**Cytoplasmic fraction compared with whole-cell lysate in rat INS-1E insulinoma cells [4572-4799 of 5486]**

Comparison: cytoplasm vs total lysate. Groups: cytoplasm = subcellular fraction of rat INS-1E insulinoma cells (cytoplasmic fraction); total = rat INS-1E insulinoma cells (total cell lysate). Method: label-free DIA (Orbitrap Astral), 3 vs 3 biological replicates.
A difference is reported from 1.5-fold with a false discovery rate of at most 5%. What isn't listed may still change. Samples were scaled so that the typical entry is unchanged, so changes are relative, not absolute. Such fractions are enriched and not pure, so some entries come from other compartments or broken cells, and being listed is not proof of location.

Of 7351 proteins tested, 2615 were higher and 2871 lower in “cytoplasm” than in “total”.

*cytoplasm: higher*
{"gene": "Fam50a", "accession": "G3V9M8", "fold_change": "1.7x", "consistent_replicates": "3/3"}
{"gene": "Usp13", "accession": "D3ZDI9", "fold_change": "1.7x", "consistent_replicates": "3/3"}
{"gene": "Trappc5", "accession": "B0BNE3", "fold_change": "1.7x", "consistent_replicates": "3/3"}
{"gene": "Riok1", "accession": "A0A0G2K5L3", "fold_change": "1.7x", "consistent_replicates": "3/3"}
{"gene": "Ykt6", "accession": "Q5EGY4", "fold_change": "1.7x", "consistent_replicates": "3/3"}
{"gene": "Aldh7a1", "accession": "Q64057", "fold_change": "1.7x", "consistent_replicates": "3/3"}
{"gene": "Lpp", "accession": "Q5XI07", "fold_change": "1.7x", "consistent_replicates": "3/3"}
{"gene": "Pcyt1a", "accession": "P19836", "fold_change": "1.7x", "consistent_replicates": "3/3"}
{"gene": "Narf", "accession": "A0A8I5ZR12", "fold_change": "1.7x", "consistent_replicates": "3/3"}
{"gene": "Atxn3", "accession": "O35815", "fold_change": "1.7x", "consistent_replicates": "3/3"}
{"gene": "Dnajb2", "accession": "A0A8I6A3U5", "fold_change": "1.7x", "consistent_replicates": "3/3"}
{"gene": "Hdhd2", "accession": "Q6AYR6", "fold_change": "1.7x", "consistent_replicates": "3/3"}
{"gene": "Psmc1", "accession": "P62193", "fold_change": "1.7x", "consistent_replicates": "3/3"}
{"gene": "Ilk", "accession": "Q99J82", "fold_change": "1.7x", "consistent_replicates": "3/3"}
{"gene": "Jmjd7", "accession": "D3ZZV5", "fold_change": "1.7x", "consistent_replicates": "3/3"}
{"gene": "Desi1", "accession": "Q4KM30", "fold_change": "1.7x", "consistent_replicates": "3/3"}
{"gene": "Pstpip2", "accession": "A0A8I5ZZT4", "fold_change": "1.7x", "consistent_replicates": "3/3"}
{"gene": "Actbl2", "accession": "D3ZRN3", "fold_change": "1.7x", "consistent_replicates": "3/3"}
{"gene": "Ccdc92b", "accession": "A0A8I6AFF9", "fold_change": "1.7x", "consistent_replicates": "3/3"}
{"gene": "Camsap3", "accession": "A0A8I6AHT4", "fold_change": "1.7x", "consistent_replicates": "3/3"}
{"gene": "Ppp2r5a", "accession": "D3ZDI7", "fold_change": "1.7x", "consistent_replicates": "3/3"}
{"gene": "Fmnl3", "accession": "A0A8I6ART4", "fold_change": "1.7x", "consistent_replicates": "3/3"}
{"gene": "Adat3", "accession": "Q561R2", "fold_change": "1.7x", "consistent_replicates": "3/3"}
{"gene": "Ksr2", "accession": "M0RBD3", "fold_change": "1.7x", "consistent_replicates": "3/3"}
{"gene": "Kctd17", "accession": "A0A8I6AKZ1", "fold_change": "1.7x", "consistent_replicates": "3/3"}
{"gene": "Tcea1", "accession": "Q4KLL0", "fold_change": "1.7x", "consistent_replicates": "3/3"}
{"gene": "Brat1", "accession": "D3ZSM9", "fold_change": "1.7x", "consistent_replicates": "3/3"}
{"gene": "Chrac1", "accession": "A0ABK0LIV5", "fold_change": "1.7x", "consistent_replicates": "3/3"}
{"gene": "Phlda1", "accession": "Q9QZA1", "fold_change": "1.7x", "consistent_replicates": "3/3"}
{"gene": "Nfkb1", "accession": "Q63369", "fold_change": "1.7x", "consistent_replicates": "3/3"}
{"gene": "Bcar1", "accession": "Q63767", "fold_change": "1.7x", "consistent_replicates": "3/3"}
{"gene": "Ptk2", "accession": "A0A8I6A8P2", "fold_change": "1.7x", "consistent_replicates": "3/3"}
{"gene": "Fbxo25", "accession": "Q641X7", "fold_change": "1.7x", "consistent_replicates": "3/3"}
{"gene": "Elmo1", "accession": "D3ZY46", "fold_change": "1.7x", "consistent_replicates": "3/3"}
{"gene": "Cuedc1", "accession": "Q5PQP8", "fold_change": "1.7x", "consistent_replicates": "3/3"}
{"gene": "Tkt", "accession": "P50137", "fold_change": "1.7x", "consistent_replicates": "3/3"}
{"gene": "Rwdd2b", "accession": "A0ABK0M525", "fold_change": "1.7x", "consistent_replicates": "3/3"}
{"gene": "Grk2", "accession": "A0A8I5ZSR9", "fold_change": "1.7x", "consistent_replicates": "3/3"}
{"gene": "Madd", "accession": "A0A8L2Q8M9", "fold_change": "1.7x", "consistent_replicates": "3/3"}
{"gene": "Tmco6", "accession": "G3V979", "fold_change": "1.7x", "consistent_replicates": "3/3"}
{"gene": "Hdac10", "accession": "A0ABK0L6Y1", "fold_change": "1.7x", "consistent_replicates": "3/3"}
{"gene": "Azi2", "accession": "F1LQL4", "fold_change": "1.7x", "consistent_replicates": "3/3"}
{"gene": "Txnip", "accession": "Q5M7W1", "fold_change": "1.7x", "consistent_replicates": "3/3"}
{"gene": "Psmb3", "accession": "P40112", "fold_change": "1.7x", "consistent_replicates": "3/3"}
{"gene": "Coasy", "accession": "Q5XIA5", "fold_change": "1.7x", "consistent_replicates": "3/3"}
{"gene": "Hspa8", "accession": "P63018", "fold_change": "1.7x", "consistent_replicates": "3/3"}
{"gene": "Psmb5", "accession": "G3V7Q6", "fold_change": "1.7x", "consistent_replicates": "3/3"}
{"gene": "Dna2", "accession": "A0A8I5ZZI9", "fold_change": "1.7x", "consistent_replicates": "3/3"}
{"gene": "Zswim8", "accession": "A0A8I6B124", "fold_change": "1.7x", "consistent_replicates": "3/3"}
{"gene": "Fcho2", "accession": "D3ZYR1", "fold_change": "1.7x", "consistent_replicates": "3/3"}
{"gene": "Fbxl3", "accession": "A0ABK0LNB3", "fold_change": "1.7x", "consistent_replicates": "3/3"}
{"gene": "Tnpo3", "accession": "D4AAM0", "fold_change": "1.7x", "consistent_replicates": "3/3"}
{"gene": "Nudt12", "accession": "D4A2H8", "fold_change": "1.7x", "consistent_replicates": "3/3"}
{"gene": "Map1lc3a", "accession": "Q6XVN8", "fold_change": "1.7x", "consistent_replicates": "3/3"}
{"gene": "Ube2l6", "accession": "Q4V8J2", "fold_change": "1.7x", "consistent_replicates": "3/3"}
{"gene": "Cptp", "accession": "Q5XIS2", "fold_change": "1.7x", "consistent_replicates": "3/3"}
{"gene": "Abce1", "accession": "D3ZD23", "fold_change": "1.7x", "consistent_replicates": "3/3"}
{"gene": "Comt", "accession": "P22734", "fold_change": "1.7x", "consistent_replicates": "3/3"}
{"gene": "Dlgap4", "accession": "A0A8I6GIC7", "fold_change": "1.7x", "consistent_replicates": "3/3"}
{"gene": "Sh3bp4", "accession": "Q9JJS5", "fold_change": "1.7x", "consistent_replicates": "3/3"}
{"gene": "Ift56", "accession": "Q5U2N8", "fold_change": "1.7x", "consistent_replicates": "3/3"}
{"gene": "Acap3", "accession": "A0A8I6A5L6", "fold_change": "1.7x", "consistent_replicates": "3/3"}
{"gene": "Wdr45b", "accession": "Q2MCP5", "fold_change": "1.7x", "consistent_replicates": "3/3"}
{"gene": "Psma2", "accession": "P17220", "fold_change": "1.7x", "consistent_replicates": "3/3"}
{"gene": "Ahi1", "accession": "A0A8I5ZQ93", "fold_change": "1.7x", "consistent_replicates": "3/3"}
{"gene": "Dynlt3", "accession": "F7FAB7", "fold_change": "1.7x", "consistent_replicates": "3/3"}
{"gene": "Psme3ip1", "accession": "A0ABK0LQJ9", "fold_change": "1.7x", "consistent_replicates": "3/3"}
{"gene": "ENSRNOG00000069417", "accession": "A0A8I5ZR40", "fold_change": "1.6x", "consistent_replicates": "3/3"}
{"gene": "Tti1", "accession": "D3Z854", "fold_change": "1.6x", "consistent_replicates": "3/3"}
{"gene": "Nfatc1", "accession": "D3ZE20", "fold_change": "1.6x", "consistent_replicates": "3/3"}
{"gene": "Bub1b", "accession": "F1LMI1", "fold_change": "1.6x", "consistent_replicates": "3/3"}
{"gene": "Tti2", "accession": "Q66H56", "fold_change": "1.6x", "consistent_replicates": "3/3"}
{"gene": "Dpysl5", "accession": "Q9JHU0", "fold_change": "1.6x", "consistent_replicates": "3/3"}
{"gene": "Tbc1d10a", "accession": "Q587K3", "fold_change": "1.6x", "consistent_replicates": "3/3"}
{"gene": "Rnf14", "accession": "A6J3F9", "fold_change": "1.6x", "consistent_replicates": "3/3"}
{"gene": "Dnajc9", "accession": "A0A8I5ZVX9", "fold_change": "1.6x", "consistent_replicates": "3/3"}
{"gene": "Sh3rf1", "accession": "Q71F54", "fold_change": "1.6x", "consistent_replicates": "3/3"}
{"gene": "Fem1b", "accession": "P0C6P7", "fold_change": "1.6x", "consistent_replicates": "3/3"}
{"gene": "Sesn3", "accession": "A0ABK0LZQ4", "fold_change": "1.6x", "consistent_replicates": "3/3"}
{"gene": "Ro60", "accession": "A0ABK0LK12", "fold_change": "1.6x", "consistent_replicates": "3/3"}
{"gene": "Tsg101", "accession": "Q6IRE4", "fold_change": "1.6x", "consistent_replicates": "3/3"}
{"gene": "Cct7", "accession": "A0A8I6AR12", "fold_change": "1.6x", "consistent_replicates": "3/3"}
{"gene": "Isg20", "accession": "A0A0G2KA38", "fold_change": "1.6x", "consistent_replicates": "3/3"}
{"gene": "Eya3", "accession": "A0A8I6AMN9", "fold_change": "1.6x", "consistent_replicates": "3/3"}
{"gene": "Dpysl3", "accession": "Q62952", "fold_change": "1.6x", "consistent_replicates": "3/3"}
{"gene": "Ppp2r2b", "accession": "P36877", "fold_change": "1.6x", "consistent_replicates": "3/3"}
{"gene": "Map3k1", "accession": "A0A8I6A5B8", "fold_change": "1.6x", "consistent_replicates": "3/3"}
{"gene": "Shfl", "accession": "A0A8I6AM91", "fold_change": "1.6x", "consistent_replicates": "3/3"}
{"gene": "Sh3glb2", "accession": "Q5PPJ9", "fold_change": "1.6x", "consistent_replicates": "3/3"}
{"gene": "Fez2", "accession": "F7EYQ2", "fold_change": "1.6x", "consistent_replicates": "3/3"}
{"gene": "Dync2li1", "accession": "Q6AY43", "fold_change": "1.6x", "consistent_replicates": "3/3"}
{"gene": "Carnmt1", "accession": "A0A0H2UHK4", "fold_change": "1.6x", "consistent_replicates": "3/3"}
{"gene": "Ddx59", "accession": "D4A2T7", "fold_change": "1.6x", "consistent_replicates": "3/3"}
{"gene": "Fam151b", "accession": "A0A8I6AFQ9", "fold_change": "1.6x", "consistent_replicates": "3/3"}
{"gene": "Plcb3", "accession": "A0A8I5ZLC4", "fold_change": "1.6x", "consistent_replicates": "3/3"}
{"gene": "Psmg4", "accession": "A0ABK0LFQ4", "fold_change": "1.6x", "consistent_replicates": "3/3"}
{"gene": "Marcksl1", "accession": "Q9EPH2", "fold_change": "1.6x", "consistent_replicates": "3/3"}
{"gene": "Zyg11b", "accession": "F1M8P2", "fold_change": "1.6x", "consistent_replicates": "3/3"}
{"gene": "Hspa2", "accession": "P14659", "fold_change": "1.6x", "consistent_replicates": "3/3"}
{"gene": "Diras1", "accession": "D4A304", "fold_change": "1.6x", "consistent_replicates": "3/3"}
{"gene": "Gsdmd", "accession": "A0A8I6B2B6", "fold_change": "1.6x", "consistent_replicates": "3/3"}
{"gene": "Ttc33", "accession": "A0A8I6ANT7", "fold_change": "1.6x", "consistent_replicates": "3/3"}
{"gene": "Enc1", "accession": "Q6DKY8", "fold_change": "1.6x", "consistent_replicates": "3/3"}
{"gene": "Cutc", "accession": "D4A6T5", "fold_change": "1.6x", "consistent_replicates": "3/3"}
{"gene": "Prmt6", "accession": "D4A307", "fold_change": "1.6x", "consistent_replicates": "3/3"}
{"gene": "Arap1", "accession": "A0A8I6AQA1", "fold_change": "1.6x", "consistent_replicates": "3/3"}
{"gene": "Mtmr4", "accession": "A0A8I6A3Q2", "fold_change": "1.6x", "consistent_replicates": "3/3"}
{"gene": "Ralbp1", "accession": "Q5FVT1", "fold_change": "1.6x", "consistent_replicates": "3/3"}
{"gene": "Tmod3", "accession": "A6I1D5", "fold_change": "1.6x", "consistent_replicates": "3/3"}
{"gene": "Cct5", "accession": "Q68FQ0", "fold_change": "1.6x", "consistent_replicates": "3/3"}
{"gene": "Aloxe3", "accession": "D3ZKX9", "fold_change": "1.6x", "consistent_replicates": "3/3"}
{"gene": "Kif21b", "accession": "F1M5N7", "fold_change": "1.6x", "consistent_replicates": "3/3"}
{"gene": "Plaa", "accession": "P54319", "fold_change": "1.6x", "consistent_replicates": "3/3"}
{"gene": "Ywhag", "accession": "P61983", "fold_change": "1.6x", "consistent_replicates": "3/3"}

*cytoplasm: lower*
{"gene": "Hmg20b", "accession": "D4A586", "fold_change": "2.1x", "consistent_replicates": "3/3"}
{"gene": "Polr1b", "accession": "F1LM57", "fold_change": "2.1x", "consistent_replicates": "3/3"}
{"gene": "Elavl4", "accession": "O09032", "fold_change": "2.1x", "consistent_replicates": "3/3"}
{"gene": "Pias4", "accession": "B5DFF9", "fold_change": "2.1x", "consistent_replicates": "3/3"}
{"gene": "Vps29", "accession": "B2RZ78", "fold_change": "2.1x", "consistent_replicates": "3/3"}
{"gene": "Tent4b", "accession": "A0A8I6G9A0", "fold_change": "2.1x", "consistent_replicates": "3/3"}
{"gene": "Cat", "accession": "P04762", "fold_change": "2.1x", "consistent_replicates": "3/3"}
{"gene": "Hmx1", "accession": "D3ZBP8", "fold_change": "2.1x", "consistent_replicates": "2/2"}
{"gene": "Zfyve26", "accession": "D4A8G9", "fold_change": "2.1x", "consistent_replicates": "2/2"}
{"gene": "Rps27l3", "accession": "M0RA26", "fold_change": "2.1x", "consistent_replicates": "3/3"}
{"gene": "Spg21", "accession": "A0A8I6GKW0", "fold_change": "2.1x", "consistent_replicates": "3/3"}
{"gene": "Celf4", "accession": "A0A8I5ZKE7", "fold_change": "2.1x", "consistent_replicates": "3/3"}
{"gene": "Ckap2", "accession": "A0ABK0M2A0", "fold_change": "2.1x", "consistent_replicates": "3/3"}
{"gene": "Apc", "accession": "A0ABK0LDU7", "fold_change": "2.1x", "consistent_replicates": "3/3"}
{"gene": "Zfp827", "accession": "A0A8I6AI01", "fold_change": "2.1x", "consistent_replicates": "3/3"}
{"gene": "Puf60", "accession": "Q9WV25", "fold_change": "2.1x", "consistent_replicates": "3/3"}
{"gene": "Nhsl3", "accession": "A0A8I6B5N9", "fold_change": "2.1x", "consistent_replicates": "3/3"}
{"gene": "Nfil3", "accession": "Q6IMZ0", "fold_change": "2.1x", "consistent_replicates": "2/2"}
{"gene": "Tnr", "accession": "F1LQ63", "fold_change": "2.1x", "consistent_replicates": "3/3"}
{"gene": "Cic", "accession": "A0A8I6APH0", "fold_change": "2.1x", "consistent_replicates": "3/3"}
{"gene": "Yju2", "accession": "A2VD11", "fold_change": "2.1x", "consistent_replicates": "3/3"}
{"gene": "A0ABK0M5Q1", "accession": "A0ABK0M5Q1", "fold_change": "2.1x", "consistent_replicates": "3/3"}
{"gene": "Hnrnpll", "accession": "A0ABK0M262", "fold_change": "2.1x", "consistent_replicates": "3/3"}
{"gene": "Alg13", "accession": "A0A0G2K6U8", "fold_change": "2.1x", "consistent_replicates": "3/3"}
{"gene": "Zcchc8", "accession": "D3ZUL8", "fold_change": "2.1x", "consistent_replicates": "3/3"}
{"gene": "Otud4", "accession": "A0ABK0LA32", "fold_change": "2.1x", "consistent_replicates": "3/3"}
{"gene": "Washc5", "accession": "F1M1B3", "fold_change": "2.1x", "consistent_replicates": "3/3"}
{"gene": "Pibf1", "accession": "D3ZU21", "fold_change": "2.1x", "consistent_replicates": "3/3"}
{"gene": "Znrf2", "accession": "M0RBD9", "fold_change": "2.1x", "consistent_replicates": "3/3"}
{"gene": "Epb41l3", "accession": "A0A0G2K1Q9", "fold_change": "2.1x", "consistent_replicates": "3/3"}
{"gene": "Osbpl10", "accession": "F1LWM8", "fold_change": "2.1x", "consistent_replicates": "3/3"}
{"gene": "Rps6", "accession": "P62755", "fold_change": "2.1x", "consistent_replicates": "3/3"}
{"gene": "Zfp324", "accession": "D3ZB44", "fold_change": "2.1x", "consistent_replicates": "3/3"}
{"gene": "Rpl18", "accession": "P12001", "fold_change": "2.1x", "consistent_replicates": "3/3"}
{"gene": "Il6st", "accession": "A0A8I6AAL6", "fold_change": "2.1x", "consistent_replicates": "2/2"}
{"gene": "Snd1", "accession": "Q66X93", "fold_change": "2.1x", "consistent_replicates": "3/3"}
{"gene": "Mpped2", "accession": "B1WBP0", "fold_change": "2.1x", "consistent_replicates": "3/3"}
{"gene": "Sar1b", "accession": "Q5HZY2", "fold_change": "2.1x", "consistent_replicates": "3/3"}
{"gene": "Twnk", "accession": "A0ABK0LFN5", "fold_change": "2.1x", "consistent_replicates": "2/2"}
{"gene": "Sfi1", "accession": "D3ZTG6", "fold_change": "2.1x", "consistent_replicates": "2/2"}
{"gene": "Qki", "accession": "Q91XU1", "fold_change": "2.1x", "consistent_replicates": "3/3"}
{"gene": "Rpl13l1", "accession": "A0ABK0LFK0", "fold_change": "2.1x", "consistent_replicates": "3/3"}
{"gene": "Gtf3c4", "accession": "A0A8I6AGY8", "fold_change": "2.1x", "consistent_replicates": "3/3"}
{"gene": "Rpl14", "accession": "Q63507", "fold_change": "2.1x", "consistent_replicates": "3/3"}
{"gene": "Fat1", "accession": "A0A0G2K5L1", "fold_change": "2.1x", "consistent_replicates": "3/3"}
{"gene": "Fbxl14", "accession": "A0A8I6GI29", "fold_change": "2.1x", "consistent_replicates": "3/3"}
{"gene": "Gps2", "accession": "F7EYK5", "fold_change": "2.1x", "consistent_replicates": "3/3"}
{"gene": "Rpl8", "accession": "P62919", "fold_change": "2.1x", "consistent_replicates": "3/3"}
{"gene": "Inpp5a", "accession": "D3ZZX1", "fold_change": "2.1x", "consistent_replicates": "3/3"}
{"gene": "Glrx5", "accession": "D4ADD7", "fold_change": "2.1x", "consistent_replicates": "3/3"}
{"gene": "Taf9b", "accession": "Q62880", "fold_change": "2.1x", "consistent_replicates": "3/3"}
{"gene": "Dlg1", "accession": "A0A8I5ZVT1", "fold_change": "2.1x", "consistent_replicates": "3/3"}
{"gene": "Nr1h2", "accession": "Q62755", "fold_change": "2.1x", "consistent_replicates": "3/3"}
{"gene": "Tbc1d5", "accession": "A0A0G2K712", "fold_change": "2.1x", "consistent_replicates": "3/3"}
{"gene": "Ints7", "accession": "A0ABK0LTG8", "fold_change": "2x", "consistent_replicates": "3/3"}
{"gene": "Usp10", "accession": "Q3KR59", "fold_change": "2x", "consistent_replicates": "3/3"}
{"gene": "Neurod1", "accession": "Q64289", "fold_change": "2x", "consistent_replicates": "3/3"}
{"gene": "Zbtb21", "accession": "A0A8I5ZPL5", "fold_change": "2x", "consistent_replicates": "3/3"}
{"gene": "Aatk", "accession": "A0ABK0LQF5", "fold_change": "2x", "consistent_replicates": "2/2"}
{"gene": "Heca", "accession": "F1M590", "fold_change": "2x", "consistent_replicates": "3/3"}
{"gene": "Atrip", "accession": "D4A4M3", "fold_change": "2x", "consistent_replicates": "3/3"}
{"gene": "Larp4b", "accession": "D3ZF45", "fold_change": "2x", "consistent_replicates": "3/3"}
{"gene": "Pals1", "accession": "B4F7E7", "fold_change": "2x", "consistent_replicates": "3/3"}
{"gene": "Itsn1", "accession": "Q9WVE9", "fold_change": "2x", "consistent_replicates": "3/3"}
{"gene": "Traf4", "accession": "B1WC90", "fold_change": "2x", "consistent_replicates": "2/2"}
{"gene": "Tbc1d31", "accession": "D3ZTA2", "fold_change": "2x", "consistent_replicates": "2/2"}
{"gene": "Cpeb4", "accession": "A0A0G2K3Y6", "fold_change": "2x", "consistent_replicates": "3/3"}
{"gene": "Tinf2", "accession": "A0A8I5ZKC5", "fold_change": "2x", "consistent_replicates": "3/3"}
{"gene": "Exosc9", "accession": "Q4QR75", "fold_change": "2x", "consistent_replicates": "3/3"}
{"gene": "Rpp21", "accession": "A0ABK0LCD6", "fold_change": "2x", "consistent_replicates": "2/2"}
{"gene": "Rpl13a", "accession": "P35427", "fold_change": "2x", "consistent_replicates": "3/3"}
{"gene": "Tbl1xr1", "accession": "D3ZNF4", "fold_change": "2x", "consistent_replicates": "3/3"}
{"gene": "Orc6", "accession": "F7FAH8", "fold_change": "2x", "consistent_replicates": "3/3"}
{"gene": "Hid1", "accession": "D4A0C3", "fold_change": "2x", "consistent_replicates": "3/3"}
{"gene": "Atg4c", "accession": "F1M3M0", "fold_change": "2x", "consistent_replicates": "3/3"}
{"gene": "Seh1l", "accession": "A0A8I6GIZ4", "fold_change": "2x", "consistent_replicates": "3/3"}
{"gene": "Rplp0", "accession": "P19945", "fold_change": "2x", "consistent_replicates": "3/3"}
{"gene": "Rps3a", "accession": "P49242", "fold_change": "2x", "consistent_replicates": "3/3"}
{"gene": "Kif11", "accession": "F1MAB8", "fold_change": "2x", "consistent_replicates": "3/3"}
{"gene": "Hdac3", "accession": "Q6P6W3", "fold_change": "2x", "consistent_replicates": "3/3"}
{"gene": "Vps13d", "accession": "A0A0G2JYD4", "fold_change": "2x", "consistent_replicates": "3/3"}
{"gene": "Itprid2", "accession": "D3ZLC3", "fold_change": "2x", "consistent_replicates": "3/3"}
{"gene": "Pde2a", "accession": "A0A8I6A5L2", "fold_change": "2x", "consistent_replicates": "3/3"}
{"gene": "Ercc2", "accession": "A0A8I6AH26", "fold_change": "2x", "consistent_replicates": "3/3"}
{"gene": "Zfp622", "accession": "Q5M855", "fold_change": "2x", "consistent_replicates": "3/3"}
{"gene": "Nup85", "accession": "Q4QQS8", "fold_change": "2x", "consistent_replicates": "3/3"}
{"gene": "Mepce", "accession": "G3V656", "fold_change": "2x", "consistent_replicates": "3/3"}
{"gene": "Proser1", "accession": "D4A1X9", "fold_change": "2x", "consistent_replicates": "3/3"}
{"gene": "Sf3b2", "accession": "D3ZMS1", "fold_change": "2x", "consistent_replicates": "3/3"}
{"gene": "Cnot6", "accession": "Q6AXU9", "fold_change": "2x", "consistent_replicates": "3/3"}
{"gene": "Rps16", "accession": "P62250", "fold_change": "2x", "consistent_replicates": "3/3"}
{"gene": "Pik3c2a", "accession": "D3ZTF6", "fold_change": "2x", "consistent_replicates": "3/3"}
{"gene": "R3hdm4", "accession": "A0A8J8XLF6", "fold_change": "2x", "consistent_replicates": "3/3"}
{"gene": "Ankle2", "accession": "Q7TP65", "fold_change": "2x", "consistent_replicates": "3/3"}
{"gene": "Bltp2", "accession": "F1LSX1", "fold_change": "2x", "consistent_replicates": "3/3"}
{"gene": "Wac", "accession": "A0ABZ3NNR9", "fold_change": "2x", "consistent_replicates": "3/3"}
{"gene": "Rad18", "accession": "A0JPN0", "fold_change": "2x", "consistent_replicates": "3/3"}
{"gene": "Ascc2", "accession": "A0A8I6ANY1", "fold_change": "2x", "consistent_replicates": "3/3"}
{"gene": "Rpp40", "accession": "Q5BK64", "fold_change": "2x", "consistent_replicates": "3/3"}
{"gene": "Recql4", "accession": "A0ABK0L7P8", "fold_change": "2x", "consistent_replicates": "3/3"}
{"gene": "Rpl30l1", "accession": "M0RD99", "fold_change": "2x", "consistent_replicates": "3/3"}
{"gene": "Atpaf1", "accession": "D3ZY50", "fold_change": "2x", "consistent_replicates": "3/3"}
{"gene": "Irf2bpl", "accession": "Q5EIC4", "fold_change": "2x", "consistent_replicates": "3/3"}
{"gene": "Coro1a", "accession": "Q91ZN1", "fold_change": "2x", "consistent_replicates": "3/3"}
{"gene": "Usp12", "accession": "D0RB01", "fold_change": "2x", "consistent_replicates": "3/3"}
{"gene": "Zranb2", "accession": "O35986", "fold_change": "2x", "consistent_replicates": "3/3"}
{"gene": "Plcb4", "accession": "D4A8C5", "fold_change": "2x", "consistent_replicates": "3/3"}
{"gene": "Creb3l1", "accession": "Q66HA2", "fold_change": "2x", "consistent_replicates": "3/3"}
{"gene": "Ncor1", "accession": "A0A8I5Y9M5", "fold_change": "2x", "consistent_replicates": "3/3"}
{"gene": "Rgs9", "accession": "P49805", "fold_change": "2x", "consistent_replicates": "3/3"}
{"gene": "Nup188", "accession": "F1LRC6", "fold_change": "2x", "consistent_replicates": "3/3"}
{"gene": "Rpl29", "accession": "P25886", "fold_change": "2x", "consistent_replicates": "3/3"}
{"gene": "Msi2", "accession": "A0A8I6AAP6", "fold_change": "2x", "consistent_replicates": "3/3"}
{"gene": "Rfc4", "accession": "B4F778", "fold_change": "2x", "consistent_replicates": "3/3"}